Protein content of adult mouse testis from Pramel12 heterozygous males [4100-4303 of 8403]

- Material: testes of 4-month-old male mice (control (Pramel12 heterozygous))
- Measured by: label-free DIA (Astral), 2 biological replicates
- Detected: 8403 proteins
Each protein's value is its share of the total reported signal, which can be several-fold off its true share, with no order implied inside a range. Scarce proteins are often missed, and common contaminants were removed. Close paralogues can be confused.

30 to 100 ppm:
{"gene": "Actn3", "protein_id": "O88990", "name": "Alpha-actinin-3"}
{"gene": "Adam10", "protein_id": "O35598", "name": "Disintegrin and metalloproteinase domain-containing protein 10"}
{"gene": "Adam29", "protein_id": "Q811Q4", "name": "Disintegrin and metalloproteinase domain-containing protein 29"}
{"gene": "Adat3", "protein_id": "Q6PAT0", "name": "Probable inactive tRNA-specific adenosine deaminase-like protein 3"}
{"gene": "Ak4", "protein_id": "Q9WUR9", "name": "Adenylate kinase 4, mitochondrial"}
{"gene": "Alg10b", "protein_id": "Q3UGP8", "name": "Dol-P-Glc:Glc(2)Man(9)GlcNAc(2)-PP-Dol alpha-1,2-glucosyltransferase"}
{"gene": "Alg11", "protein_id": "Q3TZM9", "name": "GDP-Man:Man(3)GlcNAc(2)-PP-Dol alpha-1,2-mannosyltransferase"}
{"gene": "Alg9", "protein_id": "Q8VDI9", "name": "Alpha-1,2-mannosyltransferase ALG9"}
{"gene": "Anxa13", "protein_id": "Q99JG3", "name": "Annexin A13"}
{"gene": "Arfip1", "protein_id": "G5E8V9", "name": "Arfaptin-1"}
{"gene": "Arl5b", "protein_id": "Q9D4P0", "name": "ADP-ribosylation factor-like protein 5B"}
{"gene": "Asb3", "protein_id": "Q9WV72", "name": "Ankyrin repeat and SOCS box protein 3"}
{"gene": "Ash2l", "protein_id": "Q91X20", "name": "Set1/Ash2 histone methyltransferase complex subunit ASH2"}
{"gene": "Atf7ip", "protein_id": "Q7TT18", "name": "Activating transcription factor 7-interacting protein 1"}
{"gene": "Atg13", "protein_id": "Q91YI1", "name": "Autophagy-related protein 13"}
{"gene": "Bckdhb", "protein_id": "Q6P3A8", "name": "2-oxoisovalerate dehydrogenase subunit beta, mitochondrial"}
{"gene": "Bloc1s1", "protein_id": "O55102", "name": "Biogenesis of lysosome-related organelles complex 1 subunit 1"}
{"gene": "Bpifa3", "protein_id": "Q9D9J8", "name": "BPI fold-containing family A member 3"}
{"gene": "Brd7", "protein_id": "O88665", "name": "Bromodomain-containing protein 7"}
{"gene": "Bsdc1", "protein_id": "Q80Y55", "name": "BSD domain-containing protein 1"}
{"gene": "Btbd18", "protein_id": "A0A0A6YY25", "name": "BTB/POZ domain-containing protein 18"}
{"gene": "C2cd6", "protein_id": "A0A5F8MPU3", "name": "Cation channel sperm-associated targeting subunit tau"}
{"gene": "Capg", "protein_id": "P24452", "name": "Macrophage-capping protein"}
{"gene": "Ccdc27", "protein_id": "Q3V036", "name": "Coiled-coil domain-containing protein 27"}
{"gene": "Ccdc63", "protein_id": "Q8CDV6", "name": "Coiled-coil domain-containing protein 63"}
{"gene": "Ccnh", "protein_id": "Q61458", "name": "Cyclin-H"}
{"gene": "Ccnk", "protein_id": "O88874", "name": "Cyclin-K"}
{"gene": "Cdc42ep4", "protein_id": "Q9JM96", "name": "Cdc42 effector protein 4"}
{"gene": "Cep170", "protein_id": "Q6A065", "name": "Centrosomal protein of 170 kDa"}
{"gene": "Cfap126", "protein_id": "Q6P8X9", "name": "Protein Flattop"}
{"gene": "Cfap91", "protein_id": "Q8BRC6", "name": "Cilia- and flagella-associated protein 91"}
{"gene": "Chd2", "protein_id": "E9PZM4", "name": "Chromodomain-helicase-DNA-binding protein 2"}
{"gene": "Chn2", "protein_id": "Q80XD1", "name": "Beta-chimaerin"}
{"gene": "Clcn7", "protein_id": "O70496", "name": "H(+)/Cl(-) exchange transporter 7"}
{"gene": "Cmpk2", "protein_id": "Q3U5Q7", "name": "UMP-CMP kinase 2, mitochondrial"}
{"gene": "Cmtm6", "protein_id": "Q9CZ69", "name": "CKLF-like MARVEL transmembrane domain-containing protein 6"}
{"gene": "Cnn2", "protein_id": "Q08093", "name": "Calponin-2"}
{"gene": "Crot", "protein_id": "Q9DC50", "name": "Peroxisomal carnitine O-octanoyltransferase"}
{"gene": "Cwf19l1", "protein_id": "Q8CI33", "name": "CWF19-like protein 1"}
{"gene": "Dap3", "protein_id": "Q9ER88", "name": "Small ribosomal subunit protein mS29"}
{"gene": "Dcaf7", "protein_id": "P61963", "name": "DDB1- and CUL4-associated factor 7"}
{"gene": "Ddx41", "protein_id": "Q91VN6", "name": "Probable ATP-dependent RNA helicase DDX41"}
{"gene": "Deup1", "protein_id": "Q7M6Y5", "name": "Deuterosome assembly protein 1"}
{"gene": "Dgke", "protein_id": "Q9R1C6", "name": "Diacylglycerol kinase epsilon"}
{"gene": "Dnai3", "protein_id": "B2RY71", "name": "Dynein axonemal intermediate chain 3"}
{"gene": "Dnai4", "protein_id": "E9PYY5", "name": "Dynein axonemal intermediate chain 4"}
{"gene": "Dnajc5b", "protein_id": "Q9CQ94", "name": "DnaJ homolog subfamily C member 5B"}
{"gene": "Dnttip1", "protein_id": "Q99LB0", "name": "Deoxynucleotidyltransferase terminal-interacting protein 1"}
{"gene": "Drc3", "protein_id": "Q9D5E4", "name": "Dynein regulatory complex subunit 3"}
{"gene": "Drc7", "protein_id": "Q6V3W6", "name": "Dynein regulatory complex subunit 7"}
{"gene": "Dyrk1a", "protein_id": "Q61214", "name": "Dual specificity tyrosine-phosphorylation-regulated kinase 1A"}
{"gene": "Ecsit", "protein_id": "Q9QZH6", "name": "Evolutionarily conserved signaling intermediate in Toll pathway, mitochondrial"}
{"gene": "Edc3", "protein_id": "Q8K2D3", "name": "Enhancer of mRNA-decapping protein 3"}
{"gene": "Ei24", "protein_id": "Q61070", "name": "Etoposide-induced protein 2.4"}
{"gene": "Entr1", "protein_id": "A2AIW0", "name": "Endosome-associated-trafficking regulator 1"}
{"gene": "Espl1", "protein_id": "P60330", "name": "Separin"}
{"gene": "Fbxo22", "protein_id": "Q78JE5", "name": "F-box only protein 22"}
{"gene": "Fbxo4", "protein_id": "Q8CHQ0", "name": "F-box only protein 4"}
{"gene": "Fhip1b", "protein_id": "Q3U2I3", "name": "FHF complex subunit HOOK-interacting protein 1B"}
{"gene": "Fignl1", "protein_id": "Q8BPY9", "name": "Fidgetin-like protein 1"}
{"gene": "Flvcr2", "protein_id": "Q91X85", "name": "Choline/ethanolamine transporter FLVCR2"}
{"gene": "Fmo2", "protein_id": "Q8K2I3", "name": "Dimethylaniline monooxygenase [N-oxide-forming] 2"}
{"gene": "Fmr1", "protein_id": "P35922", "name": "Fragile X messenger ribonucleoprotein 1"}
{"gene": "Foxred1", "protein_id": "Q3TQB2", "name": "FAD-dependent oxidoreductase domain-containing protein 1"}
{"gene": "Fscn1", "protein_id": "Q61553", "name": "Fascin"}
{"gene": "Fuca2", "protein_id": "Q99KR8", "name": "Plasma alpha-L-fucosidase"}
{"gene": "Fv4", "protein_id": "P11370", "name": "Retrovirus-related Env polyprotein from Fv-4 locus"}
{"gene": "Fxyd6", "protein_id": "Q9D164", "name": "FXYD domain-containing ion transport regulator 6"}
{"gene": "Galnt1", "protein_id": "O08912", "name": "Polypeptide N-acetylgalactosaminyltransferase 1"}
{"gene": "Gba1", "protein_id": "P17439", "name": "Lysosomal acid glucosylceramidase"}
{"gene": "Gipc3", "protein_id": "Q8R5M0", "name": "PDZ domain-containing protein GIPC3"}
{"gene": "Glcci1", "protein_id": "Q8K3I9", "name": "Glucocorticoid-induced transcript 1 protein"}
{"gene": "Gpcpd1", "protein_id": "Q8C0L9", "name": "Glycerophosphocholine phosphodiesterase GPCPD1"}
{"gene": "Gpsm1", "protein_id": "Q6IR34", "name": "G-protein-signaling modulator 1"}
{"gene": "Gxylt1", "protein_id": "Q3UHH8", "name": "Glucoside xylosyltransferase 1"}
{"gene": "Haus1", "protein_id": "Q8BHX1", "name": "HAUS augmin-like complex subunit 1"}
{"gene": "Hemk2", "protein_id": "Q6SKR2", "name": "Methyltransferase HEMK2"}
{"gene": "Ica1l", "protein_id": "Q3TY65", "name": "Islet cell autoantigen 1-like protein"}
{"gene": "Inhca", "protein_id": "Q9DBD0", "name": "Inhibitor of carbonic anhydrase"}
{"gene": "Ints1", "protein_id": "Q6P4S8", "name": "Integrator complex subunit 1"}
{"gene": "Ints11", "protein_id": "Q9CWS4", "name": "Integrator complex subunit 11"}
{"gene": "Ints12", "protein_id": "Q9D168", "name": "Integrator complex subunit 12"}
{"gene": "Jmy", "protein_id": "Q9QXM1", "name": "Junction-mediating and -regulatory protein"}
{"gene": "Kat7", "protein_id": "Q5SVQ0", "name": "Histone acetyltransferase KAT7"}
{"gene": "Khdc4", "protein_id": "Q3TCX3", "name": "KH homology domain-containing protein 4"}
{"gene": "Klc4", "protein_id": "Q9DBS5", "name": "Kinesin light chain 4"}
{"gene": "Larp4b", "protein_id": "Q6A0A2", "name": "La-related protein 4B"}
{"gene": "Leo1", "protein_id": "Q5XJE5", "name": "RNA polymerase-associated protein LEO1"}
{"gene": "Lpcat2b", "protein_id": "Q9D5U0", "name": "Lysophosphatidylcholine acyltransferase 2B"}
{"gene": "Lpin1", "protein_id": "Q91ZP3", "name": "Phosphatidate phosphatase LPIN1"}
{"gene": "Ltbp4", "protein_id": "Q8K4G1", "name": "Latent-transforming growth factor beta-binding protein 4"}
{"gene": "Mageb4", "protein_id": "A2A9R3", "name": "Melanoma-associated antigen B4"}
{"gene": "Man2a2", "protein_id": "Q8BRK9", "name": "Alpha-mannosidase 2x"}
{"gene": "Mapk14", "protein_id": "P47811", "name": "Mitogen-activated protein kinase 14"}
{"gene": "Mcmbp", "protein_id": "Q8R3C0", "name": "Mini-chromosome maintenance complex-binding protein"}
{"gene": "Med25", "protein_id": "Q8VCB2", "name": "Mediator of RNA polymerase II transcription subunit 25"}
{"gene": "Mindy4", "protein_id": "Q3UQI9", "name": "Probable ubiquitin carboxyl-terminal hydrolase MINDY-4"}
{"gene": "Mrfap1", "protein_id": "Q9CQL7", "name": "MORF4 family-associated protein 1"}
{"gene": "Mrpl11", "protein_id": "Q9CQF0", "name": "Large ribosomal subunit protein uL11m"}
{"gene": "Mrpl15", "protein_id": "Q9CPR5", "name": "Large ribosomal subunit protein uL15m"}
{"gene": "Mrpl28", "protein_id": "Q9D1B9", "name": "Large ribosomal subunit protein bL28m"}
{"gene": "Mrpl38", "protein_id": "Q8K2M0", "name": "Large ribosomal subunit protein mL38"}
{"gene": "Mrps34", "protein_id": "Q9JIK9", "name": "Small ribosomal subunit protein mS34"}
{"gene": "Msi1", "protein_id": "Q61474", "name": "RNA-binding protein Musashi homolog 1"}
{"gene": "Myo5b", "protein_id": "P21271", "name": "Unconventional myosin-Vb"}
{"gene": "Myo9a", "protein_id": "Q8C170", "name": "Unconventional myosin-IXa"}
{"gene": "Ncaph", "protein_id": "Q8C156", "name": "Condensin complex subunit 2"}
{"gene": "Ncbp3", "protein_id": "Q8BZR9", "name": "Nuclear cap-binding protein subunit 3"}
{"gene": "Ndufaf4", "protein_id": "Q9D1H6", "name": "NADH dehydrogenase [ubiquinone] 1 alpha subcomplex assembly factor 4"}
{"gene": "Nedd1", "protein_id": "P33215", "name": "Protein NEDD1"}
{"gene": "Nfyc", "protein_id": "P70353", "name": "Nuclear transcription factor Y subunit gamma"}
{"gene": "Nup160", "protein_id": "Q9Z0W3", "name": "Nuclear pore complex protein Nup160"}
{"gene": "ODAD3", "protein_id": "Q8BSN3", "name": "Outer dynein arm-docking complex subunit 3"}
{"gene": "Optn", "protein_id": "Q8K3K8", "name": "Optineurin"}
{"gene": "Osgep", "protein_id": "Q8BWU5", "name": "tRNA N6-adenosine threonylcarbamoyltransferase"}
{"gene": "Paat", "protein_id": "Q9D2Q3", "name": "ATPase PAAT"}
{"gene": "Palld", "protein_id": "Q9ET54", "name": "Palladin"}
{"gene": "Palm", "protein_id": "Q9Z0P4", "name": "Paralemmin-1"}
{"gene": "Pcid2", "protein_id": "Q8BFV2", "name": "PCI domain-containing protein 2"}
{"gene": "Pde1a", "protein_id": "Q61481", "name": "Dual specificity calcium/calmodulin-dependent 3',5'-cyclic nucleotide phosphodiesterase 1A"}
{"gene": "Pepd", "protein_id": "Q11136", "name": "Xaa-Pro dipeptidase"}
{"gene": "Phactr4", "protein_id": "Q501J7", "name": "Phosphatase and actin regulator 4"}
{"gene": "Pias2", "protein_id": "Q8C5D8", "name": "E3 SUMO-protein ligase PIAS2"}
{"gene": "Pigo", "protein_id": "Q9JJI6", "name": "GPI ethanolamine phosphate transferase 3, catalytic subunit"}
{"gene": "Pikfyve", "protein_id": "Q9Z1T6", "name": "1-phosphatidylinositol 3-phosphate 5-kinase"}
{"gene": "Pkig", "protein_id": "O70139", "name": "cAMP-dependent protein kinase inhibitor gamma"}
{"gene": "Pmis2", "protein_id": "Q8CES1", "name": "Transmembrane protein PMIS2"}
{"gene": "Pnpla2", "protein_id": "Q8BJ56", "name": "Patatin-like phospholipase domain-containing protein 2"}
{"gene": "Poglut3", "protein_id": "G5E897", "name": "Protein O-glucosyltransferase 3"}
{"gene": "Polr2g", "protein_id": "P62488", "name": "DNA-directed RNA polymerase II subunit RPB7"}
{"gene": "Pomt1", "protein_id": "Q8R2R1", "name": "Protein O-mannosyl-transferase 1"}
{"gene": "Prkab2", "protein_id": "Q6PAM0", "name": "5'-AMP-activated protein kinase subunit beta-2"}
{"gene": "Prkar2b", "protein_id": "P31324", "name": "cAMP-dependent protein kinase type II-beta regulatory subunit"}
{"gene": "Prps2", "protein_id": "Q9CS42", "name": "Ribose-phosphate pyrophosphokinase 2"}
{"gene": "Ptpre", "protein_id": "P49446", "name": "Receptor-type tyrosine-protein phosphatase epsilon"}
{"gene": "Ptrhd1", "protein_id": "D3Z4S3", "name": "Putative peptidyl-tRNA hydrolase PTRHD1"}
{"gene": "Pum1", "protein_id": "Q80U78", "name": "Pumilio homolog 1"}
{"gene": "Rab13", "protein_id": "Q9DD03", "name": "Ras-related protein Rab-13"}
{"gene": "Rad50", "protein_id": "P70388", "name": "DNA repair protein RAD50"}
{"gene": "Ramac", "protein_id": "Q9CQY2", "name": "RNA guanine-N7 methyltransferase activating subunit"}
{"gene": "Rcbtb2", "protein_id": "Q99LJ7", "name": "RCC1 and BTB domain-containing protein 2"}
{"gene": "Reep3", "protein_id": "Q99KK1", "name": "Receptor expression-enhancing protein 3"}
{"gene": "Rfc3", "protein_id": "Q8R323", "name": "Replication factor C subunit 3"}
{"gene": "Rhbdd3", "protein_id": "Q8BP97", "name": "Rhomboid domain-containing protein 3"}
{"gene": "Rps19bp1", "protein_id": "Q8C6B9", "name": "Active regulator of SIRT1"}
{"gene": "Safb2", "protein_id": "Q80YR5", "name": "Scaffold attachment factor B2"}
{"gene": "Samd4a", "protein_id": "Q8CBY1", "name": "Protein Smaug homolog 1"}
{"gene": "Scd2", "protein_id": "P13011", "name": "Stearoyl-CoA desaturase 2"}
{"gene": "Selenom", "protein_id": "Q8VHC3", "name": "Selenoprotein M"}
{"gene": "Serpinf1", "protein_id": "P97298", "name": "Pigment epithelium-derived factor"}
{"gene": "Sgf29", "protein_id": "Q9DA08", "name": "SAGA-associated factor 29"}
{"gene": "Shoc2", "protein_id": "O88520", "name": "Leucine-rich repeat protein SHOC-2"}
{"gene": "Sirt1", "protein_id": "Q923E4", "name": "NAD-dependent protein deacetylase sirtuin-1"}
{"gene": "Slbp", "protein_id": "P97440", "name": "Histone RNA hairpin-binding protein"}
{"gene": "Slc22a21", "protein_id": "Q9WTN6", "name": "Solute carrier family 22 member 21"}
{"gene": "Slc25a12", "protein_id": "Q8BH59", "name": "Electrogenic aspartate/glutamate antiporter SLC25A12, mitochondrial"}
{"gene": "Slc30a1", "protein_id": "Q60738", "name": "Proton-coupled zinc antiporter SLC30A1"}
{"gene": "Snap23", "protein_id": "O09044", "name": "Synaptosomal-associated protein 23"}
{"gene": "Spata31f3", "protein_id": "Q80YD3", "name": "Protein SPATA31F3"}
{"gene": "Spon1", "protein_id": "Q8VCC9", "name": "Spondin-1"}
{"gene": "Spryd4", "protein_id": "Q91WK1", "name": "SPRY domain-containing protein 4"}
{"gene": "Stag3", "protein_id": "O70576", "name": "Cohesin subunit SA-3"}
{"gene": "Stk3", "protein_id": "Q9JI10", "name": "Serine/threonine-protein kinase 3"}
{"gene": "Stx18", "protein_id": "Q8VDS8", "name": "Syntaxin-18"}
{"gene": "Stx4", "protein_id": "P70452", "name": "Syntaxin-4"}
{"gene": "Stxbp3", "protein_id": "Q60770", "name": "Syntaxin-binding protein 3"}
{"gene": "Syce3", "protein_id": "B5KM66", "name": "Synaptonemal complex central element protein 3"}
{"gene": "Taf7", "protein_id": "Q9R1C0", "name": "Transcription initiation factor TFIID subunit 7"}
{"gene": "Tbc1d23", "protein_id": "Q8K0F1", "name": "TBC1 domain family member 23"}
{"gene": "Tcof1", "protein_id": "O08784", "name": "Treacle protein"}
{"gene": "Tdp1", "protein_id": "Q8BJ37", "name": "Tyrosyl-DNA phosphodiesterase 1"}
{"gene": "Terf1", "protein_id": "P70371", "name": "Telomeric repeat-binding factor 1"}
{"gene": "Tex12", "protein_id": "Q9CR81", "name": "Testis-expressed protein 12"}
{"gene": "Tex264", "protein_id": "E9Q137", "name": "Testis-expressed protein 264 homolog"}
{"gene": "Tgoln1", "protein_id": "Q62313", "name": "Trans-Golgi network integral membrane protein 1"}
{"gene": "Tmem164", "protein_id": "Q6PHN7", "name": "Transmembrane protein 164"}
{"gene": "Top2b", "protein_id": "Q64511", "name": "DNA topoisomerase 2-beta"}
{"gene": "Tpx2", "protein_id": "A2APB8", "name": "Targeting protein for Xklp2"}
{"gene": "Trim41", "protein_id": "Q5NCC3", "name": "E3 ubiquitin-protein ligase TRIM41"}
{"gene": "Tsc22d3", "protein_id": "Q9Z2S7", "name": "TSC22 domain family protein 3"}
{"gene": "Tspan6", "protein_id": "O70401", "name": "Tetraspanin-6"}
{"gene": "Tspan8", "protein_id": "Q8R3G9", "name": "Tetraspanin-8"}
{"gene": "Ttc39b", "protein_id": "Q8BYY4", "name": "Tetratricopeptide repeat protein 39B"}
{"gene": "Tubal3", "protein_id": "Q3UX10", "name": "Tubulin alpha chain-like 3"}
{"gene": "Tubgcp3", "protein_id": "P58854", "name": "Gamma-tubulin complex component 3"}
{"gene": "Uap1", "protein_id": "Q91YN5", "name": "UDP-N-acetylhexosamine pyrophosphorylase"}
{"gene": "Ube2f", "protein_id": "Q9CY34", "name": "NEDD8-conjugating enzyme UBE2F"}
{"gene": "Ubl7", "protein_id": "Q91W67", "name": "Ubiquitin-like protein 7"}
{"gene": "Usp32", "protein_id": "F8VPZ3", "name": "Ubiquitin carboxyl-terminal hydrolase 32"}
{"gene": "Usp42", "protein_id": "B2RQC2", "name": "Ubiquitin carboxyl-terminal hydrolase 42"}
{"gene": "Vasp", "protein_id": "P70460", "name": "Vasodilator-stimulated phosphoprotein"}
{"gene": "Vps16", "protein_id": "Q920Q4", "name": "Vacuolar protein sorting-associated protein 16 homolog"}
{"gene": "Vps39", "protein_id": "Q8R5L3", "name": "Vam6/Vps39-like protein"}
{"gene": "Vps52", "protein_id": "Q8C754", "name": "Vacuolar protein sorting-associated protein 52 homolog"}
{"gene": "Vsig10", "protein_id": "D3YX43", "name": "V-set and immunoglobulin domain-containing protein 10"}
{"gene": "Wapl", "protein_id": "Q65Z40", "name": "Wings apart-like protein homolog"}
{"gene": "Wars2", "protein_id": "Q9CYK1", "name": "Tryptophan--tRNA ligase, mitochondrial"}
{"gene": "Washc3", "protein_id": "Q9CR27", "name": "WASH complex subunit 3"}
{"gene": "Wdr45b", "protein_id": "Q9CR39", "name": "WD repeat domain phosphoinositide-interacting protein 3"}
{"gene": "Yipf3", "protein_id": "Q3UDR8", "name": "Protein YIPF3"}
{"gene": "Yme1l1", "protein_id": "O88967", "name": "ATP-dependent zinc metalloprotease YME1L1"}
{"gene": "Zc3h11a", "protein_id": "Q6NZF1", "name": "Zinc finger CCCH domain-containing protein 11A"}
{"gene": "Znf385a", "protein_id": "Q8VD12", "name": "Zinc finger protein 385A"}
{"gene": "Znf706", "protein_id": "Q9D115", "name": "Zinc finger protein 706"}